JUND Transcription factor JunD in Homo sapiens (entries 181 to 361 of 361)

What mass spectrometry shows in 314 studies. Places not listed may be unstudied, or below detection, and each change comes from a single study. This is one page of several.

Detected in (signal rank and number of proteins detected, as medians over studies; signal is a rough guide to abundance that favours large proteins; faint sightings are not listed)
- embryonic stem cells	no. 5800 of 9000 (1 study)
- iPSC-derived neuronal cells	no. 5300 of 7600 (1 study)
- aortic endothelial cells	no. 5700 of 8600 (1 study)
- colorectal tumor	no. 6200 of 10000 (1 study)
- MAST109 cells	no. 5800 of 8700 (1 study)
- JJN-3 cells	no. 5700 of 8400 (1 study)
- brain endothelial cells	no. 5700 of 8500 (1 study)
- COR-L24 cells	no. 5800 of 8500 (1 study)
- iPSC-derived cardiomyocytes	no. 6600 of 11000 (1 study)
- TT cells	no. 5700 of 8100 (1 study)
- KCNR cells	no. 6000 of 8700 (1 study)

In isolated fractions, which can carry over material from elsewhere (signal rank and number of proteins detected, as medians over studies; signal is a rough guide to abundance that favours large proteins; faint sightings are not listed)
- U2OS cells, chromatin	no. 820 of 4400 (2 studies, 760 to 880)
- MDA-MB-231 cells, nucleus	no. 1200 of 4600 (1 study)
- glioblastoma cells, mitochondria-associated membranes	no. 2000 of 7500 (1 study)

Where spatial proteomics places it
- nucleus	NCI-H1568 cells, NCI-H1975 cells, NCI-H2009 cells, HEK293 cells, SGBS preadipocytes
- nucleus, including speckles	HCC827 cells, MCF7 cells, NCI-H322 cells

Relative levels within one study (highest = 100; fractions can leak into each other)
- SUM149PT cells 100, MCF7 cells 86, CAL-51 cells 81, BT-20 cells 72, down to T47D cells 55
- foreskin fibroblasts 100, embryoid bodies 87, embryonic stem cells 56
- MV4-11 cells 100, MOLM-13 cells 89, KG-1a cells 58, EOL-1 cells 57, down to ME-1 cells 10
- RPMI-8402 cells 100, P12-ICHIKAWA cells 82, NALL-1 cells 74, CCRF-HSB-2 cells 72, down to NALM-16 cells 32
- RPE1 cells 100, U2OS cells 62, HCT116 cells 59, HEK293T cells 19
- PH5CH hepatocytes 100, SNU-387 cells 96, Huh7 cells 56, HLF cells 55, down to PLC/PRF/5 cells 12
- SK-MEL-147 cells 100, NCI-H1975 cells 66, A431 cells 54, K562 cells 47, down to SK-MEL-2 cells 27
- AsPC-1 cells 100, HPAC cells 76, Panc 10.05 cells 67, MIA PaCa-2 cells 22, down to SW1990 cells 14
- PH5CH cells 100, SNU-387 cells 95, PH5CH-LTm cells 83, PH5CM-LTb1 cells 78, down to PLC/PRF/5 cells 12
- fractions of neural stem cells: nucleus 100, whole 27, cytosol 8

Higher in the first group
- embryoid bodies vs iPSCs, in embryoid bodies differentiated from human hi12 iPSCs vs human hi12 induced pluripotent stem cells: 2.5× (n=3)
- embryoid body differentiation vs undifferentiated stem cells, in embryoid bodies differentiated from human H9 embryonic stem cells vs human H9 embryonic stem cells: 1.4× (n=3)
- embryoid body differentiation vs undifferentiated stem cells, in embryoid bodies differentiated from human HS980 embryonic stem cells vs human HS980 embryonic stem cells: 1.5× (n=3)
- auxin-induced UPF1 depletion (15 h) vs DMSO, in human HCT116 cells with auxin-inducible degron-tagged UPF1: 1.7× (n=5)
- auxin-induced UPF1 depletion (18 h) vs DMSO, in human HCT116 cells with auxin-inducible degron-tagged UPF1: 1.6× (n=5)
- auxin-induced UPF1 depletion (24 h) vs DMSO, in human HCT116 cells with auxin-inducible degron-tagged UPF1: 2× (n=4)
- hypoxia (1% O2, 1 week) vs normoxia (21% O2), in human HEK293 wild-type cells: 2.9× (n=3)
- cPDS vs untreated, in human HEK293T cells: 1.7× (n=5)
- acetaminophen plus interleukin-6 vs interleukin-6 alone, in human HepG2 hepatoma cells: 3× (n=3)
- diclofenac plus interleukin-6 vs interleukin-6 alone, in human HepG2 hepatoma cells: 1.7× (n=3)
- acetaminophen vs DMSO vehicle, in human HepG2 hepatoma cells: 3× (n=3)
- MG132 (from 2 h after infection) vs no MG132, in vaccinia virus infection at 12 h, in human HFFF-TERT fibroblasts: 1.5× (n=3)
- Ngn2-induced neurons (18 days) vs hiPSCs, in human hiPSC-derived Ngn2-induced neurons vs human hiPSCs: 3.1× (n=2)
- day 6 vs day 0 of neuronal differentiation, in H9 human embryonic stem cells differentiating into induced neurons by NGN2 induction: 1.3× (n=2)
- day 8 vs day 0 of neuronal differentiation, in H9 human embryonic stem cells differentiating into induced neurons by NGN2 induction: 2× (n=2)
- day 10 vs day 0 of neuronal differentiation, in H9 human embryonic stem cells differentiating into induced neurons by NGN2 induction: 2.3× (n=2)
- day 12 vs day 0 of neuronal differentiation, in H9 human embryonic stem cells differentiating into induced neurons by NGN2 induction: 1.9× (n=2)
- day 7 of neuronal induction vs undifferentiated iPSCs, in human iPSC-derived cells carrying doxycycline-inducible NGN2, cultured feeder-free: 1.8× (n=3)
- day 3 of neuronal differentiation vs undifferentiated iPSCs, in human KOLF2.1J iPSCs differentiated into neurons in culture: 1.5× (n=5)
- day 7 of neuronal differentiation vs undifferentiated iPSCs, in human KOLF2.1J iPSCs differentiated into neurons in culture: 1.7× (n=5)
- day 10 of neuronal differentiation vs undifferentiated iPSCs, in human KOLF2.1J iPSCs differentiated into neurons in culture: 1.5× (n=5)
- activation for 6 h vs unstimulated, in human Jurkat T cells: 2.9× (n=3)
- activation for 18 h vs unstimulated, in human Jurkat T cells: 2.4× (n=3)
- chronic BRAF-inhibitor resistant vs parental, both DMSO-treated, in human K029A melanoma cells: 2.6× (n=3)
- triciribine (24 h) vs DMSO (24 h), in human KASUMI-2 acute lymphoblastic leukemia cells: 1.5× (n=4)
- 25% cell-free amniotic fluid vs none, both with TGFb, in human LX2 hepatic stellate cells: 1.6× (n=3)
- 3 nM carfilzomib (16 h) vs DMSO, in human OPM2 multiple myeloma cells: 1.7× (n=3)
- day 59 duct-like organoids vs day 13 pancreatic progenitors, in pancreatic cells differentiated in vitro from human embryonic stem cell line HUES8: 1.8× (n=3)
- 500 nM brequinar (7 days) vs DMSO, in human PaTu-8902 pancreatic cancer cells: 1.7× (n=3)
- 500 nM brequinar (24 h) vs DMSO, in human PaTu-8988T pancreatic cancer cells: 1.3× (n=3)
- 5 uM brequinar (24 h) vs DMSO, in human PaTu-8988T pancreatic cancer cells: 1.7× (n=3)
- 12 h after enzymatic dissociation vs undissociated monolayer, in human induced pluripotent stem cell-derived retinal pigment epithelium monolayers: 1.7× (n=3)
- 48 h after enzymatic dissociation vs undissociated monolayer, in human induced pluripotent stem cell-derived retinal pigment epithelium monolayers: 1.6× (n=3)
- 10 µM TCBPA vs DMSO (8 days), in in vitro differentiated human SGBS adipocytes: 2.1× (n=4)
- differentiated vs undifferentiated, wild type, in human SH-SY5Y neuroblastoma cells: 2.6× (n=3)
- retinoic acid in 10% FBS for 6 days vs undifferentiated, in human SH-SY5Y neuroblastoma cells: 3.3× (n=3)
- retinoic acid then retinoic acid plus TPA in 10% FBS for 6 days vs undifferentiated, in human SH-SY5Y neuroblastoma cells: 4.4× (n=3)
- retinoic acid in 3% FBS for 6 days vs undifferentiated, in human SH-SY5Y neuroblastoma cells: 2.4× (n=3)
- retinoic acid then retinoic acid plus TPA in 3% FBS for 6 days vs undifferentiated, in human SH-SY5Y neuroblastoma cells: 3.3× (n=3)
- 8 days vs 0 min of differentiation, in human pluripotent stem cells differentiating into cerebral organoids: 1.5× (n=4)
- chronic vs acute stimulation at day 6, in in vitro stimulated primary human T cells: 4.7× (n=3)

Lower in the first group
- 22Rv1 prostate cancer cells vs benign RWPE-1 cells, both in MEM, in human 22Rv1 prostate cancer cells vs human RWPE-1 benign prostate epithelial cells: 2.6× (n=3)
- gefitinib (48 h) vs untreated, both with control siRNA, in human A431 epidermoid carcinoma cells: 1.3× (n=3)
- EBV infection (7 days) vs uninfected, in primary B cells isolated from human peripheral blood and cultured: 1.7× (n=3)
- EBV infection (14 days) vs uninfected, in primary B cells isolated from human peripheral blood and cultured: 2× (n=3)
- EBV infection (28 days) vs uninfected, in primary B cells isolated from human peripheral blood and cultured: 2.2× (n=3)
- STBD1 siRNA knockdown vs control siRNA, in human clear cell renal cell carcinoma (ccRCC) cell line cells: 2.9× (n=3)
- C7 (10 µM, 1 h) vs DMSO, both stimulated with bFGF, in human D425 medulloblastoma cells: 1.3× (n=3)
- KRAS G13D vs wild-type KRAS expression, in human HEK293 Flp-In T-REx cells with tetracycline-induced KRAS-APEX2 fusion: 1.5× (n=3)
- miR-34a vs negative control siRNA, in human HEK293T cells: 1.4× (n=5)
- abasic-modified miR-34a vs negative control siRNA, in human HEK293T cells: 1.5× (n=5)
- MVA infection with cytosine arabinoside (18 h) vs mock-infected, in human HFFF-TERT telomerase-immortalised foreskin fibroblasts: 3× (n=2)
- MERS-CoV infection (24 h) vs mock, in human Huh7 hepatoma cells: 2.3× (n=3)
- replicative senescent vs proliferative, both ATP-supplemented, in NP-40-soluble fraction of human IMR90 lung fibroblasts: 1.7× (n=4)
- replicative senescent vs proliferative, in total lysate of human IMR90 lung fibroblasts: 1.5× (n=4)
- pitavastatin plus GGPP vs pitavastatin alone, in BRAF-inhibitor resistant cells, in human K029A melanoma cells: 1.3× (n=3)
- 10-fold excess cysteine vs complete medium (24 h), in human K562 cells: 2× (n=4)
- 100 nM CG-428 (2 h) vs DMSO, in human KM-12 colorectal cancer cells: 1.5× (n=3)
- 100 nM JWJ-378 (2 h) vs DMSO, in human KM-12 colorectal cancer cells: 1.6× (n=3)
- TGFb vs serum-free medium alone, in human LX2 hepatic stellate cells: 1.7× (n=3)
- tamoxifen-resistant (TAMR) vs parental, both serum-starved and unstimulated, in human MCF7 breast cancer cells: 1.6× (n=3)
- palbociclib (7 days) vs DMSO, in serum-containing medium, in human MDA-MB-231 breast cancer cells: 1.5× (n=2)
- palbociclib (7 days) vs DMSO, serum-free medium for the last 24 h, in human MDA-MB-231 breast cancer cells: 1.8× (n=3)
- BMH-21 (18 h) vs untreated, in human MDA-MB-231 breast cancer cells: 1.7× (n=5)
- palbociclib (24 h) vs DMSO, in human MM.1S multiple myeloma cells: 1.4× (n=2)
- 100 nM crenolanib vs DMSO control, in human MOLM-14 acute myeloid leukemia cells: 1.7× (n=3)
- crenolanib plus HPI-1 combination vs DMSO control, in human MOLM-14 acute myeloid leukemia cells: 1.9× (n=3)
- ALKAL2 with lorlatinib vs ALKAL2 alone, 24 h, in human NB1 neuroblastoma cells: 1.6× (n=2)
- compound T (48 h) vs DMSO, in human NCI-H660 cells: 1.9× (n=3)
- re-adherent cells vs spheroids, in human epithelial ovarian cancer cells: 1.3× (n=3)
- day 3 vs day 0 of neuronal induction, 2D culture, in human ReNcell neural stem cells differentiated into neurons: 2.1× (n=2)
- day 8 vs day 0 of neuronal induction, 2D culture, in human ReNcell neural stem cells differentiated into neurons: 2.3× (n=2)
- day 3 vs day 0 of neuronal induction, 3D culture, in human ReNcell neural stem cells differentiated into neurons: 3× (n=2)
- day 8 vs day 0 of neuronal induction, 3D culture, in human ReNcell neural stem cells differentiated into neurons: 2.4× (n=2)
- day 18 vs day 0 of neuronal induction, 3D culture, in human ReNcell neural stem cells differentiated into neurons: 4.2× (n=2)
- enlarged cells vs contact-inhibited cells, both in palbociclib for 6 days, in human RPE1 cells arrested in G1 with palbociclib: 1.3× (n=3)
- Semliki Forest virus infection vs mock, in human THP-1 cells: 1.6× (n=4)
- MVA infection (12 h) vs mock-infected (12 h), in PMA-differentiated human THP-1 macrophages: 1.9× (n=2)
- MVA infection with cytosine arabinoside (12 h) vs mock-infected (12 h), in PMA-differentiated human THP-1 macrophages: 1.9× (n=2)
- aging vs control, in human WI-38 fibroblast cells: 2.3×

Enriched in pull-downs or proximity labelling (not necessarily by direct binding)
- N-terminal miniTurbo-SOX10 pull-down vs NLS-miniTurbo control, in streptavidin pull-downs of biotinylated proteins from human A375 melanoma cells expressing miniTurbo-tagged SOX10 vs streptavidin pull-downs of biotinylated proteins from human A375 melanoma cells expressing nuclear-localized miniTurbo: quantified only in mT-SOX10 (n=3)
- modified AMANZI A RNA pull-down vs sense control RNA pull-down, in RNA pull-downs from nuclear extract of human cultured cells: 4.1× (n=3)
- unmodified AMANZI A RNA pull-down vs sense control RNA pull-down, in RNA pull-downs from nuclear extract of human cultured cells: 3.6× (n=3)
- AMANZI G RNA pull-down vs sense control RNA pull-down, in RNA pull-downs from nuclear extract of human cultured cells: 3.2× (n=3)
- EYA4-APEX vs cytosolic APEX, in APEX proximity-labelling streptavidin pull-downs from human HEK293 cells expressing mu-opioid receptor: 5.9× (n=3)
- Menin-GFP pull-down vs control beads, untreated, in anti-GFP pull-downs from nuclear extracts of human MOLM13 cells expressing Menin-GFP: quantified only in Menin-GFP (n=2)
- IRF9-TurboID vs TurboID-GFP, both with IFN-α2 for 20 min, in streptavidin pull-downs of biotinylated proteins from human MRC-5/hTERT lung fibroblasts expressing TurboID fusions: 4.2× (n=3)
- IRF9-TurboID vs TurboID-GFP, both with IFN-α2 for 120 min, in streptavidin pull-downs of biotinylated proteins from human MRC-5/hTERT lung fibroblasts expressing TurboID fusions: 5.7× (n=3)
- Menin-GFP pull-down vs control agarose beads, untreated cells, in nuclear extract pull-downs from human MV4-11 cells expressing doxycycline-induced Menin-GFP: quantified only in Menin-GFP (n=3)
- C/EBPα p42-BirA vs BirA alone, in neutravidin pull-downs of biotinylated proteins from human NB4 cells expressing BirA ligase: 8.6× (n=8)
- C/EBPα p30-BirA vs BirA alone, in neutravidin pull-downs of biotinylated proteins from human NB4 cells expressing BirA ligase: 6.7× (n=4)
- double-stranded ISD vs single-stranded ISD DNA, in nucleic acid affinity pull-downs from lysates of human THP-1 cells: 40× (n=3)
- RNA:ISD hybrid vs single-stranded ISD DNA, in nucleic acid affinity pull-downs from lysates of human THP-1 cells: 6.7× (n=3)
- myc-BirA*-TLE3 proximity labelling vs myc-BirA* alone, in streptavidin pull-downs from human U2OS cells expressing myc-BirA* constructs: quantified only in TLE3 bait (n=2)
- TurboID-TAp53β pull-down vs TurboID alone, in streptavidin pull-downs from human U2OS Flp-In T-REx cells expressing TurboID fusions, induced with tetracycline for 24 h: quantified only in TAp53β (n=3)
- TurboID-Δ133p53α pull-down vs TurboID alone, in streptavidin pull-downs from human U2OS Flp-In T-REx cells expressing TurboID fusions, induced with tetracycline for 24 h: quantified only in Δ133p53α (n=3)

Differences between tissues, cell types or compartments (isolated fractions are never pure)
- nucleus vs cytosol, resting cells, in Homo sapiens CD4+ T cells: 4.7× higher (n=3)
- foreskin fibroblasts vs H9 embryonic stem cells, in Homo sapiens: 1.5× higher (n=3)
- foreskin fibroblasts vs HS980 embryonic stem cells, in Homo sapiens: 1.7× higher (n=3)
- HepG2 cells vs PH5CH hepatocytes, in Homo sapiens: 2.1× lower (n=3)
- HLE cells vs PH5CH hepatocytes, in Homo sapiens: 2.4× lower (n=3)
- nucleus vs whole cell input, in human neural stem cells: 3.6× higher (n=4)
- nucleus vs cytosol, in human neural stem cells: 12× higher (n=4)

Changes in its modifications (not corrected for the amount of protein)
- S100 phosphorylation (P17535): 30 min anti-IgM stimulation vs unstimulated, both with DMSO solvent, in human BL-2 Burkitt lymphoma cells: 1.8× higher (n=2)
- S100 phosphorylation (P17535): 10% serum (10 min) vs untreated, in human cardiac myocytes (HCM) in culture: 1.8× higher (n=4)
- S100 phosphorylation (P17535): 10% serum (10 min) vs untreated, in human DLD-1 cells: 1.9× higher (n=4)
- S100 phosphorylation (P17535): 10% serum (10 min) vs untreated, in human HaCaT cells: 1.9× higher (n=4)
- S100 phosphorylation (P17535): activation for 15 min vs unstimulated, in human Jurkat T cells: 2.6× higher (n=3)
- S100 phosphorylation (P17535): activation for 6 h vs unstimulated, in human Jurkat T cells: 3.6× higher (n=3)
- S100 phosphorylation (P17535): activation for 18 h vs unstimulated, in human Jurkat T cells: 2.2× higher (n=3)
- S100 phosphorylation (P17535): lapatinib (24 h) vs DMSO, in human OE19 oesophageal adenocarcinoma cells: 4.6× lower (n=3)
- S100 phosphorylation (P17535): vvDD-IL2 vaccinia virus infection vs mock, in human PANC-1 pancreatic carcinoma cells: 1.5× higher (n=4)
- S100 phosphorylation (P17535): DYRK1A(WT)-SFB overexpression vs parental, in human RPE-1 retinal pigment epithelial cells: 1.7× lower (n=4)
- S100 phosphorylation (P17535): kinase-dead DYRK1A(K188R)-SFB vs wild-type DYRK1A-SFB overexpression, in human RPE-1 retinal pigment epithelial cells: 1.6× higher (n=4)
- S100 phosphorylation (P17535): SCF (8 min) vs untreated, in human skin-derived mast cells cultured from skin: 4.7× higher (n=3)
- S100 phosphorylation (P17535): 8 days vs 0 min of differentiation, in human pluripotent stem cells differentiating into cerebral organoids: 4× higher (n=4)
- S100 phosphorylation (P17535): thapsigargin with PERK inhibitor (2 h) vs thapsigargin alone (1 h), in human U2OS cells: 3.2× lower (n=4)
- S251 phosphorylation (P17535): kinase-dead DYRK1A(K188R)-SFB vs wild-type DYRK1A-SFB overexpression, in human RPE-1 retinal pigment epithelial cells: 1.3× lower (n=4)
- S255 phosphorylation (P17535): 30 min anti-IgM stimulation vs unstimulated, both with DMSO solvent, in human BL-2 Burkitt lymphoma cells: 1.7× lower (n=2)
- S255 phosphorylation (P17535): 10% serum (10 min) vs untreated, in human BT-474 cells: 1.7× lower (n=4)
- S255 phosphorylation (P17535): 10% serum (10 min) vs untreated, in human DLD-1 cells: 4.5× lower (n=4)
- S255 phosphorylation (P17535): 10% serum (10 min) vs untreated, in human HaCaT cells: 8.6× lower (n=4)
- S255 phosphorylation (P17535): 10% serum (10 min) vs untreated, in human MIA PaCa-2 cells: 3.5× lower (n=4)
- S255 phosphorylation (P17535): 10% serum (10 min) vs untreated, in human ML-1 cells: 20× lower (n=4)
- S255 phosphorylation (P17535): GLP-1 (100 nM) vs buffer with 10 mM glucose, in human pancreatic islets from an organ donor: 1.6× higher (n=4)
- S255 phosphorylation (P17535): 10 µM ALGERNON (72 h) vs untreated, in human U251 glioblastoma cells: 2× lower (n=4)
- S255 and/or S259 phosphorylation (P17535): CT45 siRNA vs control siRNA, untreated, in human 59M ovarian cancer cells: 1.8× lower (n=4)
- S259 phosphorylation (P17535): HBSS starvation (1 h) vs fed DMEM, in human A549 cells: 3.5× lower (n=6)
- S259 phosphorylation (P17535): 10% serum (10 min) vs untreated, in human cardiac myocytes (HCM) in culture: 2.3× higher (n=4)
- S259 phosphorylation (P17535): 10% serum (10 min) vs untreated, in human DLD-1 cells: 2.3× higher (n=4)
- S259 phosphorylation (P17535): vvDD-IL2 vaccinia virus infection vs mock, in human PANC-1 pancreatic carcinoma cells: 1.4× lower (n=4)
- S259 phosphorylation (P17535): 10 µM ALGERNON (72 h) vs untreated, in human U251 glioblastoma cells: 2.3× lower (n=4)
- S80 phosphorylation (P17535): 10% serum (10 min) vs untreated, in human cardiac myocytes (HCM) in culture: 38× higher (n=4)
- S90 phosphorylation (P17535): 30 min anti-IgM stimulation vs unstimulated, both with DMSO solvent, in human BL-2 Burkitt lymphoma cells: 1.4× higher (n=2)
- S90 phosphorylation (P17535): 10% serum (10 min) vs untreated, in human BT-474 cells: 2.5× higher (n=4)
- S90 phosphorylation (P17535): 10% serum (10 min) vs untreated, in human cardiac myocytes (HCM) in culture: 5.5× higher (n=4)
- S90 phosphorylation (P17535): 10% serum (10 min) vs untreated, in human DLD-1 cells: 3.7× higher (n=4)
- S90 phosphorylation (P17535): 10% serum (10 min) vs untreated, in human HaCaT cells: 3.1× higher (n=4)
- S90 phosphorylation (P17535): Salmonella infection (30 min) vs uninfected, in human HCT116 cells: 3× higher (n=3)
- S90 phosphorylation (P17535): Salmonella infection (2 h) vs uninfected, in human HCT116 cells: 1.6× higher (n=3)
- S90 phosphorylation (P17535): Salmonella infection for 2 h vs 30 min, in human HCT116 cells: 1.8× lower (n=3)
- S90 phosphorylation (P17535): MRTX1257 (24 h) vs DMSO, in human MIA PaCa-2 pancreatic cancer cells: 1.5× lower (n=4)
- S90 phosphorylation (P17535): 10% serum (10 min) vs untreated, in human MIA PaCa-2 cells: 2.2× higher (n=4)
- S90 phosphorylation (P17535): 10% serum (10 min) vs untreated, in human ML-1 cells: 2.5× higher (n=4)
- S90 phosphorylation (P17535): USP7 inhibitor (2 h) vs untreated, in human retinal pigment epithelial cells: 3.2× higher (n=3)
- S90 phosphorylation (P17535): USP7 inhibitor (4 h) vs untreated, in human retinal pigment epithelial cells: 2.9× higher (n=2)
- S90 phosphorylation (P17535): okadaic acid vs untreated, in human retinal pigment epithelial cells: 2.4× higher (n=3)
- S90 phosphorylation (P17535): DYRK1A(WT)-SFB overexpression vs parental, in human RPE-1 retinal pigment epithelial cells: 1.4× lower (n=4)
- S90 phosphorylation (P17535): kinase-dead DYRK1A(K188R)-SFB vs wild-type DYRK1A-SFB overexpression, in human RPE-1 retinal pigment epithelial cells: 1.4× higher (n=4)
- S90 phosphorylation (P17535): lipid-tethered Siglec-9 glycopolypeptide vs vehicle, both with LPS for 5 min, in CMAS knockout THP-1 macrophages stimulated with LPS: 3.2× higher (n=3)
- T116 phosphorylation (P17535): 10% serum (10 min) vs untreated, in human ML-1 cells: 8.2× higher (n=4)
- T71 phosphorylation (P17535): 10% serum (10 min) vs untreated, in human cardiac myocytes (HCM) in culture: 13× higher (n=4)
- T71 phosphorylation (P17535): 10% serum (10 min) vs untreated, in human DLD-1 cells: 3.6× higher (n=4)
- T71 phosphorylation (P17535): 10% serum (10 min) vs untreated, in human HaCaT cells: 19× higher (n=4)
- T71 phosphorylation (P17535): 10% serum (10 min) vs untreated, in human ML-1 cells: 13× higher (n=4)